## AP-4 complex subunit mu-1 (P0594D10.112), Oryza sativa [B9FU97]

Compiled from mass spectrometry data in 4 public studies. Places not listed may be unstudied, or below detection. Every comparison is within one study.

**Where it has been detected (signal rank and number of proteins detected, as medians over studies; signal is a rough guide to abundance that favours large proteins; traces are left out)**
* seed; no. 1400 of 6000 (1 study)
* leaf; no. 2000 of 7800 (3 studies, 1500 to 6300)
* seedling; no. 1600 of 4200 (1 study)